## Steap3, Metalloreductase STEAP3, Mus musculus

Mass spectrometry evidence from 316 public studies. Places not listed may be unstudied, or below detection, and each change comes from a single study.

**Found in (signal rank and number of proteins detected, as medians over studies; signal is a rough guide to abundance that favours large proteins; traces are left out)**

  reticulocytes: rank 210 of 2000 (1 study)
  IMG microglial cells: rank 520 of 7700 (2 studies, 380 to 660)
  N9 microglia: rank 560 of 6300 (1 study)
  aortic root: rank 390 of 2400 (1 study)
  podocytes: rank 540 of 3500 (1 study)
  NIH-3T3 cells: rank 620 of 4600 (8 studies, middle half 470 to 810)
  kidney glomerulus: rank 910 of 8800 (1 study)
  spleen: rank 900 of 8100 (7 studies, 530 to 4000)
  subcutaneous white adipose tissue: rank 830 of 6100 (3 studies, 680 to 830)
  C2C12 cells: rank 870 of 6100 (2 studies, 700 to 1000)
  back skin dermis: rank 540 of 1900 (1 study)
  macrophages: rank 940 of 5500 (2 studies, 670 to 1200)
  bone marrow: rank 1000 of 6200 (3 studies, 980 to 2100)
  fibroblasts: rank 1200 of 7900 (1 study)
  3T3-L1 adipocytes: rank 720 of 3000 (1 study)
  tendon: rank 810 of 3600 (1 study)
  gonadal adipose tissue: rank 1100 of 6400 (1 study)
  diaphragm: rank 1200 of 6100 (1 study)
  intestinal crypts: rank 960 of 3800 (2 studies, 720 to 1200)
  ear dermis: rank 700 of 2000 (1 study)
  pelvis: rank 1200 of 6100 (1 study)
  thoracic aorta: rank 1400 of 7900 (1 study)
  forearm bone: rank 1300 of 6400 (1 study)
  glomerulus: rank 1300 of 6300 (3 studies, 960 to 3400)
  femur: rank 1300 of 6200 (1 study)
  aorta: rank 1100 of 4400 (3 studies)
  gonadal white adipocytes: rank 1500 of 7600 (1 study)
  Y1 cells: rank 1000 of 3400 (1 study)
  sciatic nerve: rank 1400 of 6400 (5 studies, 1100 to 1800)
  B16-F10 cells: rank 1500 of 7400 (1 study)
  superior mesenteric artery: rank 930 of 2400 (1 study)
  lymph node fibroblastic reticular cells: rank 1000 of 2800 (1 study)
  epididymal white adipose tissue: rank 1500 of 5500 (4 studies, 770 to 2800)
  bone marrow-derived macrophages: rank 1600 of 6200 (8 studies, middle half 1400 to 2100)
  peritoneal macrophages: rank 1700 of 6800 (1 study)
  preCFU-E bone marrow progenitors: rank 1400 of 4400 (1 study)
  calvaria: rank 1400 of 4600 (1 study)
  TtT/GF cells: rank 960 of 2000 (1 study)
  preosteoclasts: rank 1600 of 5600 (1 study)
  osteoclasts: rank 1300 of 3400 (1 study)
  tibialis anterior muscle: rank 1100 of 2500 (2 studies, 970 to 1300)
  dorsal root ganglion: rank 2000 of 7900 (3 studies, 1800 to 2200)
  subcutaneous adipose tissue: rank 1800 of 6200 (2 studies, 1300 to 2300)
  adipose tissue: rank 1900 of 6500 (1 study)
  BV-2 cells: rank 1800 of 6200 (3 studies, 1700 to 2800)
  ML-1 cells: rank 1900 of 7000 (1 study)
  visceral adipose tissue: rank 1900 of 6300 (2 studies, 1600 to 2100)
  spinal cord macrophages: rank 2100 of 8400 (1 study)
  colon epithelium (Mus musculus with Citrobacter rodentium): rank 1900 of 6300 (1 study)
  Hepa 1-6 cells: rank 2100 of 7800 (1 study)
  soleus muscle: rank 1600 of 4800 (5 studies, 1200 to 2700)
  left atrium: rank 1700 of 5300 (2 studies, 1200 to 2300)
  hepatocytes: rank 2000 of 7100 (2 studies, 1600 to 2500)
  mammary xenograft tumor (Homo sapiens with Mus musculus): rank 2200 of 8100 (1 study)
  immortalized macrophages: rank 1700 of 4900 (1 study)
  right atrium: rank 1900 of 5500 (2 studies, 1200 to 2500)
  NCU10K cells: rank 1500 of 3600 (1 study)
  Neuro-2a cells: rank 2100 of 6900 (3 studies, 1900 to 2400)
  Hoxb8 progenitor cells: rank 1800 of 4800 (1 study)
  nucleus pulposus: rank 1700 of 4300 (1 study)
  skin: rank 1900 of 5400 (2 studies, 1300 to 2500)
  hematopoietic progenitor cells: rank 2200 of 6600 (1 study)
  quadriceps muscle: rank 1800 of 4700 (2 studies, 1800 to 1900)
  cerebral microvessels: rank 1300 of 2300 (1 study)
  preMegE bone marrow progenitors: rank 1700 of 4200 (1 study)
  paw skin: rank 2200 of 6900 (2 studies, 2100 to 2400)
  tenocytes: rank 2100 of 6200 (1 study)
  cortical astrocytes: rank 2200 of 6500 (1 study)
  J774A.1 cells: rank 2200 of 5900 (1 study)
  GT1-7 cells: rank 1800 of 4200 (1 study)
  muscle-tendon junction: rank 1700 of 3400 (1 study)
  colon: rank 2700 of 8800 (3 studies, 1900 to 3400)
  circle of Willis: rank 1800 of 4000 (1 study)
  BMA3.1A7 cells: rank 2200 of 5500 (1 study)
  lung: rank 2300 of 6000 (16 studies, middle half 1100 to 2900)
  Hoxb8-derived macrophages: rank 2100 of 5100 (2 studies)
  immortalized bone marrow-derived macrophages: rank 1900 of 4200 (4 studies, 1300 to 2800)
  colon (Mus musculus with Citrobacter rodentium): rank 2000 of 4700 (1 study)
  glomeruli: rank 2900 of 9700 (1 study)
  large intestine: rank 2600 of 7300 (1 study)
  brown adipose tissue: rank 2200 of 5300 (6 studies, 1700 to 3800)
  colon epithelial cells: rank 2600 of 6800 (3 studies, 2000 to 2800)
  testis: rank 2900 of 8900 (2 studies, 1200 to 4700)
  distal colon: rank 2400 of 6000 (1 study)
  C2C12 myotubes: rank 2300 of 5400 (2 studies)
  Hoxb8-FL cells: rank 1600 of 2600 (1 study)
  liver: rank 2400 of 5700 (54 studies, middle half 2100 to 2700)
  proximal colon: rank 2500 of 5900 (1 study)
  heart: rank 2200 of 4600 (15 studies, middle half 1700 to 2400)
  embryonic fibroblasts: rank 2600 of 6400 (9 studies, middle half 1700 to 3200)
  gastrocnemius muscle: rank 2200 of 4300 (2 studies, 1500 to 2800)
  skeletal muscle: rank 2000 of 3700 (10 studies, middle half 1600 to 2300)
  RAW264.7 cells: rank 2600 of 5700 (2 studies, 2200 to 2900)
  morula: rank 2200 of 4300 (2 studies, 2000 to 2500)
  blastocyst: rank 2300 of 4400 (3 studies, 1400 to 2700)
  left ventricle: rank 2400 of 4900 (4 studies, 1400 to 2700)
  lung tumor: rank 2600 of 5500 (1 study)
  small intestine: rank 2500 of 5200 (1 study)
  cardiac outflow tract: rank 2700 of 6200 (1 study)
  E0771 cells: rank 2700 of 6000 (1 study)
  cardiomyocytes: rank 2700 of 5800 (2 studies, 2500 to 2800)
  ovary: rank 2900 of 6900 (2 studies, 2600 to 3200)
  peritoneal exudate cells: rank 2500 of 4700 (1 study)
  ileum: rank 2800 of 6100 (1 study)
  heart left ventricle: rank 2600 of 5100 (1 study)
  cortex: rank 3000 of 6700 (1 study)
  lineage-negative bone marrow cells: rank 2300 of 4000 (1 study)
  brain endothelial cells: rank 2700 of 5500 (3 studies, 2300 to 3000)
  right ventricle: rank 2600 of 4900 (3 studies, 1300 to 2700)
  small intestine epithelium: rank 2600 of 4900 (1 study)
  embryonic stem cells: rank 3200 of 7200 (5 studies, 1400 to 4100)
  CLU177 cells: rank 2400 of 4100 (1 study)
  blood myeloid cells: rank 2900 of 6000 (1 study)
  intestinal epithelial cells: rank 3300 of 7300 (1 study)
  stomach: rank 3500 of 7700 (3 studies, 2100 to 4300)
  hypothalamus: rank 3300 of 6700 (4 studies, 3100 to 3600)
  Ba/F3 cells: rank 3100 of 5700 (1 study)
  bone marrow pro/pre-B cells: rank 2600 of 4200 (1 study)
  calvarial osteoblasts: rank 2900 of 4800 (1 study)
  thymus: rank 3700 of 7900 (2 studies, 3500 to 4000)
  full-grown oocytes: rank 2700 of 4200 (1 study)
  primary myoblasts: rank 3000 of 5000 (2 studies, 2700 to 3400)
  muscle stem cells: rank 3500 of 6900 (1 study)
  splenic red pulp macrophages: rank 3400 of 6400 (1 study)
  blood progenitor cells: rank 4000 of 8300 (1 study)
  pancreas: rank 3900 of 7400 (2 studies, 3500 to 4200)
  primary hepatocytes: rank 3200 of 4900 (2 studies)
  cerebellum: rank 3900 of 6900 (1 study)
  peritoneal mast cells: rank 3200 of 4700 (1 study)
  kidney: rank 3700 of 6000 (5 studies, 3600 to 4500)
  brain: rank 4200 of 7400 (11 studies, middle half 3800 to 4900)
  cerebral cortex: rank 4400 of 7800 (2 studies, 3900 to 4800)
  CD8+ T cells: rank 4200 of 7200 (4 studies, 3600 to 4400)
  MIN6 cells: rank 4600 of 8300 (1 study)
  hippocampus: rank 4300 of 7300 (6 studies, 2700 to 5200)
  intestine: rank 4500 of 7800 (2 studies, 3800 to 5100)
  forebrain: rank 4400 of 7600 (1 study)
  astrocytes: rank 4300 of 6800 (2 studies, 4100 to 4500)
  bone marrow inflammatory monocytes: rank 4400 of 6700 (1 study)
  retina: rank 4800 of 7700 (1 study)
  MH22a cells: rank 4400 of 6300 (1 study)
  mast cells: rank 4500 of 6600 (1 study)
  hepatoma cells: rank 5800 of 8600 (1 study)

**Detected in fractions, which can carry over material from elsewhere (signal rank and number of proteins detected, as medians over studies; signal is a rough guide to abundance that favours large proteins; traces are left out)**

  B16-F1R2 cells, extracellular vesicles: rank 91 of 1500 (1 study)
  B16-F1 cells, extracellular vesicles: rank 91 of 1500 (1 study)
  B16-F10 cells, extracellular vesicles: rank 120 of 1400 (2 studies, 120 to 130)
  COPI vesicles: rank 120 of 560 (1 study)
  E0771 LM2 cells, plasma membrane: rank 340 of 3300 (1 study)
  M1 myeloid leukemia cells, cell surface: rank 170 of 800 (1 study)
  bone marrow-derived macrophages, phagosomes: rank 290 of 2100 (1 study)
  skeletal muscle, integral membranes: rank 230 of 1100 (1 study)
  embryonic stem cells, cell surface: rank 250 of 1000 (1 study)
  3T3-J2 fibroblasts, culture medium: rank 330 of 1100 (1 study)
  adipocytes, extracellular vesicles: rank 460 of 1800 (1 study)
  C2C12 cells, nucleus: rank 870 of 5800 (1 study)
  spleen, integral membranes: rank 650 of 2200 (1 study)
  C2C12 cells, cytoplasm: rank 1200 of 6900 (1 study)
  RAW264.7 cells, phagosomes: rank 780 of 2800 (1 study)
  brown adipocytes, mitochondria: rank 880 of 3200 (1 study)
  bone marrow, membranes: rank 1900 of 8900 (1 study)
  brain microvessels, microvascular fragments: rank 2500 of 9100 (1 study)

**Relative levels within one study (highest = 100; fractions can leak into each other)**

  podocytes 100, mesangial cells 2
  liver 100, brain 33, kidney 29
  blastocyst 100, morula 43, 8-cell embryo 19
  BV-2 cells 100, microglia 1, cultured microglia 1
  liver 100, brain 52, kidney 51
  subcutaneous white adipose tissue 100, lung 97, spleen 95, gonadal adipose tissue 70, down to kidney 13
  sciatic nerve 100, dorsal root ganglion 76, paw skin 54, dorsal spinal cord 21
  fractions of 4T1 cells: blebbisomes 100, small extracellular vesicles 52, motile vesicles 21, large extracellular vesicles 16, down to 2800 g pellet 14

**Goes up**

  8-cell embryo vs 4-cell embryo — mouse oocytes and preimplantation embryos — quantified only in 8-cell (n=3)
  high-fat diet vs normal chow diet — aorta arch of adult male Ldlr-/- mice — 1.9× (n=5)
  high-fat diet vs regular chow diet, 6 months — aorta of Ldlr-deficient mice — 2.1× (n=4)
  blastocyst vs full-grown oocyte — blastocysts from C57BL/6J female x PWK/PhJ male mice, cultured in vitro from 8-cell embryos vs full-grown oocytes of C57BL/6J female mice — quantified only in Blastocyst (n=2)
  Compound 27 Elovl1 inhibitor (7 days) vs vehicle — membrane fraction of bone marrow cells from INR leukemic mice co-cultured with bone marrow endothelial cells — 2.1× (n=3)
  leukemia with heterozygous mutant IL7R vs control pro/pre-B cells — sorted CD45-intermediate B220-intermediate IgM-negative pro- and pre-B cell precursors from bone marrow of mice — 2.4× (n=3)
  high-fat diet vs normal chow diet — interscapular brown adipose tissue of mice — 1.4× (n=4)
  Dot1l knockout vs wild type — mouse CD8 T cells activated and expanded in culture for 8 days — 2.2× (n=4)
  SGC-0946 vs DMSO — mouse CD8 T cells activated and expanded in culture for 8 days — 1.8× (n=4)
  CYLD-deficient vs wild-type, day 4 of reprogramming — mouse embryonic fibroblasts and early iPSC colonies during reprogramming with Yamanaka factors — 2× (n=3)
  Clpp knockout vs control, both with non-targeting siRNA — immortalized mouse embryonic fibroblasts — quantified only in CLPP KO (n=3)
  epiblast-like stem cells (72 h) vs 2iL ground state — mouse E14Tg2a embryonic stem cells — 2.2× (n=3)
  2iL to serum/LIF for 3 days vs 2iL — mouse E14Tg2a embryonic stem cells — 1.6× (n=3)
  2i + LIF medium vs serum + LIF medium — 46C mouse embryonic stem cells — 1.7× (n=2)
  4 weeks high-fat diet then 4 weeks chow vs 8 weeks regular chow — epididymal visceral white adipose tissue of mice — 1.5× (n=5)
  hypoxia (10% O2) 24 h vs normoxia — mouse HL-1 cardiomyocyte cells — 4.7× (n=3)
  unilateral ureteral obstruction vs sham operation — kidney of adult mice — quantified only in UUO (n=5)
  Slc6a6 (TauT) knockout vs wild type — Lin-negative leukemia stem cells sorted from spleens of leukemic mice — 1.6× (n=5)
  high-fat diet with ethanol in drinking water vs untreated — peptidisc membrane protein library from liver of mice — 7.5× (n=3)
  p62 T352A knock-in vs p62 wild type, both with hepatocyte Atg7 knockout — cytoplasmic fraction of livers from 3-month-old C57BL/6 mice — 2×
  IL-4 vs untreated — cultured primary mouse mast cells — 9.7× (n=4)
  IgE and IL-4 vs untreated — cultured primary mouse mast cells — 12× (n=4)
  IL-4 and IL-33 vs untreated — cultured primary mouse mast cells — 13× (n=4)
  IgE, IL-4 and IL-33 vs untreated — cultured primary mouse mast cells — 14× (n=4)
  morula vs 8-cell embryo — mouse oocytes and preimplantation embryos — 2.2× (n=3)
  24 h 2D culture of primary hepatocytes vs whole liver — primary hepatocytes isolated from liver of adult male C57BL/6NTac mice and 2D-cultured vs liver of adult male C57BL/6NTac mice — quantified only in Cultured 24 h (n=8)
  chronic hypoxia vs standard chow diet (normoxia) — right ventricle of adult mice — 1.7× (n=4)
  human aromatase overexpression (AROM+) vs wild type — testis of 11-month-old male mice — 3.3× (n=3)

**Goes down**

  low-quality vs standard-quality feeder layer, medium at 6 h — conditioned medium of lethally irradiated mouse 3T3-J2 fibroblast feeder cells — 2.1× (n=3)
  quizartinib (24 h) vs untreated — mouse Ba/F3 cells expressing FLT3-ITD with the insertion in the juxtamembrane domain — 1.5× (n=4)
  FOXO inhibitor vs none, both with L-carnitine under mTOR inhibitor for 2 days — single pre-implantation mouse embryos — 2.9× (n=4)
  FOXO inhibitor vs none, both with L-carnitine under mTOR inhibitor for 5 days — single pre-implantation mouse embryos — 3.8× (n=5)
  adenine-induced chronic kidney disease vs control diet, both vehicle-treated — tibial bone marrow of adult male C57BL/6JCrl mice — 1.6× (n=5)
  LPS (24 h) vs untreated, wild type — bone marrow-derived macrophages from mice — 3.5× (n=3)
  C. rodentium-attached vs non-attached cells, wild-type infection at 6 dpi — EpCAM+ colonic epithelial cells sorted from distal colon of C57BL/6 mice — 1.4× (n=3)
  Lonp1 siRNA knockdown vs non-targeting siRNA, both in Clpp knockout cells — immortalized mouse embryonic fibroblasts — quantified only in CLPP KO (n=3)
  cardiac-specific Cox10 knockout vs wild type — heart of young mice — 1.8× (n=5)
  day 4 neutrophils vs day 0 progenitors, control cells — neutrophils differentiated from mouse Hoxb8 cells for 4 days vs mouse Hoxb8 cell-derived progenitors, before differentiation — 2.4× (n=3)
  LPS (24 h) vs untreated, in wild type cells — immortalized adult-derived mouse microglial (IMG) cells — 1.5× (n=3)
  anti-THSD7A IgG vs control IgG, in wild-type mice — isolated glomeruli of mice — 2× (n=7)
  DEN-induced tumor vs saline-treated liver — mitochondria isolated from liver of adult C3H/HeJ mice — 4.1× (n=8)
  DEN-induced tumor vs nontumor tissue of DEN-treated mice — mitochondria isolated from liver of adult C3H/HeJ mice — 4× (n=9)
  4 weeks vs 1 week of age — liver of C57BL/6J mice — 1.9× (n=10)
  liver-specific Lonp1 knockout vs wild type — liver of mice — 1.9× (n=3)
  Neisseria OMVs (50 µg/mL, 24 h) vs PBS — mouse macrophages in culture — 2.7× (n=3)
  poly(I:C) (10 µg/ml, 24 h) vs untrained — macrophages differentiated in culture from mouse Hoxb8 progenitors with M-CSF — 1.7× (n=4)
  4F mini-oocytes (day 21) vs in vivo fully grown oocytes — oocyte-like cells (mini-oocytes) induced in culture from mouse embryonic stem cells vs fully grown oocytes collected from ovaries of mice — quantified only in In vivo oocytes (n=3)
  valinomycin vs vehicle — mouse NIH-3T3 fibroblasts — 7.1× (n=3)
  valinomycin with oleic acid vs valinomycin alone — mouse NIH-3T3 fibroblasts — quantified only in Valinomycin (n=3)
  cycloheximide vs control — mouse NIH/3T3 fibroblasts — 2.2× (n=4)
  Pkp2 conditional knockout vs control — right ventricle of mice — 1.5× (n=5)
  imiquimod with vehicle gel vs vehicle gel only — back skin of adult mice — 1.6× (n=6)
  4 weeks vs 1 week of age — spleen of C57BL/6J mice — 2× (n=10)
  8 weeks vs 4 weeks of age — spleen of C57BL/6J mice — 2.9× (n=10)

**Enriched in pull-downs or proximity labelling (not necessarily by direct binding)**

  astrocyte TurboID endfoot pull-down vs tdTomato control pull-down, both PBS-injected — streptavidin pull-downs of biotinylated proteins from isolated cortical blood vessels of adult mice with astrocyte-specific AAV expression — quantified only in TurboID PBS (n=3)
  astrocyte TurboID endfoot pull-down vs tdTomato control pull-down, both LPS-injected — streptavidin pull-downs of biotinylated proteins from isolated cortical blood vessels of adult mice with astrocyte-specific AAV expression — quantified only in TurboID LPS (n=3)
  C15-TurboID proximity labeling vs 802-TurboID control — streptavidin pull-downs from mouse cells expressing ectromelia virus C15 protein constructs — 2.4× (n=5)
  PSD95-TurboID in stratum oriens vs control TurboID — biotinylated proteins captured from hippocampal CA1 of mice — quantified only in Stratum oriens (n=4)
  PSD95-TurboID in stratum radiatum vs control TurboID — biotinylated proteins captured from hippocampal CA1 of mice — quantified only in Stratum radiatum (n=4)
  BACE1-BirA (24 h biotin) vs sham-transfected control (48 h biotin) — streptavidin pull-downs from mouse HT-22 hippocampal cells — quantified only in BACE1-BirA 24 h (n=3)
  BACE1-BirA (48 h biotin) vs sham-transfected control (48 h biotin) — streptavidin pull-downs from mouse HT-22 hippocampal cells — quantified only in BACE1-BirA 48 h (n=3)
  hydroxylamine-treated vs no-hydroxylamine control, untreated cells — acyl-biotin exchange pull-downs from immortalized mouse bone marrow-derived macrophages — 17× (n=3)
  hydroxylamine-treated vs no-hydroxylamine control, LPS-stimulated cells — acyl-biotin exchange pull-downs from immortalized mouse bone marrow-derived macrophages — quantified only in LPS HA+ (n=3)
  neurofascin-155-TurboID proximity labelling vs no-TurboID control — streptavidin pull-downs from sternocleidomastoid muscle of biotin-injected mice — quantified only in Nfasc-TurboID (n=2)

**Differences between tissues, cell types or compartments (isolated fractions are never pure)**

  MoVes vs small EVs — extracellular vesicles from mouse 4T1 breast cancer cells — 2.3× lower (n=3)
  brain capillary fraction vs whole brain lysate — Mus musculus — 6.5× higher (n=4)
  isolated brain endothelial cells vs full brain tissue — Mus musculus — 3× higher (n=4)
  dorsal spinal cord vs dorsal root ganglia — Mus musculus — 3.5× lower (n=6)
  left atrium vs left ventricle — heart tissue of mice — 1.5× higher (n=3)
  liver vs brain — Mus musculus — 3× higher (n=2)
  liver vs brain — Mus musculus — 1.9× higher (n=2)
  lung vs liver — Mus musculus membranes — 110× higher (n=3)
  podocytes vs endothelial cells — Mus musculus — quantified only in podocyte (n=5)
  preCFU-E vs preMegE, both wild type — Mus musculus — 1.5× higher (n=3)
  TIS vs parental cell lysate — Mus musculus T-cell blasts — quantified only in CD4 TIS (n=3)
  tendon vs central muscle — soleus muscle of mice, dissected into parts — 3.1× higher (n=4)
  tendon vs muscle-tendon junction — soleus muscle of mice, dissected into parts — 3.8× higher (n=4)

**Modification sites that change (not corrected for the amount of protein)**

  S17 phosphorylation (Q8CI59): chronic insulin vs untreated, both insulin-stimulated — mouse 3T3-L1 adipocytes differentiated in culture — 1.6× lower (n=4)
  S17 phosphorylation (Q8CI59): dexamethasone vs untreated, both insulin-stimulated — mouse 3T3-L1 adipocytes differentiated in culture — 4.2× lower (n=4)
  S17 phosphorylation (Q8CI59): dexamethasone vs untreated, both unstimulated — mouse 3T3-L1 adipocytes differentiated in culture — 4.6× lower (n=4)
  S17 phosphorylation (Q8CI59): EPO vs untreated, wild-type JAK2 — mouse Ba/F3 pro-B cells expressing JAK2 — 1.6× lower (n=4)
  S17 phosphorylation (Q8CI59): ruxolitinib and EPO vs EPO alone, wild-type JAK2 — mouse Ba/F3 pro-B cells expressing JAK2 — 1.5× higher (n=4)
  S17 phosphorylation (Q8CI59): Fgfr2 lacking exon 18 overexpression vs GFP — mouse NMuMG mammary epithelial cells stably expressing the indicated construct — 1.9× higher (n=4)
  S17 phosphorylation (Q8CI59): Fgfr2 lacking exon 18 fused to Bicc1 vs full-length Fgfr2 fused to Bicc1 — mouse NMuMG mammary epithelial cells stably expressing the indicated construct — 1.9× higher (n=3)
  S17 and/or S20 phosphorylation (Q8CI59): ERRα knockout vs wild type — hearts of 15-week-old male FVB mice — 2.7× higher (n=5)
  S17 and/or S20 phosphorylation (Q8CI59): ErbB2 knock-in with ERRα knockout vs wild type — hearts of 15-week-old male FVB mice — 3.4× higher (n=5)
  S2 phosphorylation (Q8CI59): long-acting glucagon analogue vs vehicle, chow diet — liver of mice — 2.9× higher (n=4)
  S2 phosphorylation (Q8CI59): Fgfr2 lacking exon 18 overexpression vs GFP — mouse NMuMG mammary epithelial cells stably expressing the indicated construct — quantified only in Fgfr2-dE18 (n=4)
  S2 phosphorylation (Q8CI59): Fgfr2 lacking exon 18 vs full-length Fgfr2 — mouse NMuMG mammary epithelial cells stably expressing the indicated construct — quantified only in Fgfr2-dE18 (n=4)
  S20 phosphorylation (Q8CI59): chronic insulin vs untreated, both insulin-stimulated — mouse 3T3-L1 adipocytes differentiated in culture — 2× lower (n=4)
  S20 phosphorylation (Q8CI59): dexamethasone vs untreated, both insulin-stimulated — mouse 3T3-L1 adipocytes differentiated in culture — 3.5× lower (n=4)
  S20 phosphorylation (Q8CI59): dexamethasone vs untreated, both unstimulated — mouse 3T3-L1 adipocytes differentiated in culture — 5.6× lower (n=4)
  S20 phosphorylation (Q8CI59): EPO vs untreated, wild-type JAK2 — mouse Ba/F3 pro-B cells expressing JAK2 — 1.7× lower (n=4)
  S20 phosphorylation (Q8CI59): ruxolitinib and EPO vs EPO alone, wild-type JAK2 — mouse Ba/F3 pro-B cells expressing JAK2 — 1.6× higher (n=4)
  S20 phosphorylation (Q8CI59): HBSS starvation (1 h) vs fed DMEM, in ULK1-re-expressing cells — ULK1/ULK2 double knockout mouse embryonic fibroblasts — 2.1× lower (n=5)
  S20 phosphorylation (Q8CI59): pilocarpine-induced status epilepticus vs mock treatment, both 24 h after, diazepam given to both — hippocampus of adult male C57BL/6N mice — 1.3× lower (n=4)
  S20 phosphorylation (Q8CI59): day 3 vs day 1 after plating, Erk1 R84H — mouse NIH3T3 cell clones stably expressing human Erk1 — 1.9× higher (n=3)
  S55 phosphorylation (UID97305): 1 Gy X-rays vs unirradiated, 5 min after irradiation — mouse IB10 embryonic stem cells — 1.6× lower (n=6)